## APZ42_019516 – Thioredoxin reductase 2, mitochondrial, Daphnia magna

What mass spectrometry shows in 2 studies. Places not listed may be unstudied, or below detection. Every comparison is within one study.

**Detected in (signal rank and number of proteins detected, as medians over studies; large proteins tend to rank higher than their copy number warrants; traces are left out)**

- whole body  #550 of 4400 (1 study)
- gut  #700 of 5000 (1 study)
- whole organism  #690 of 2300 (1 study)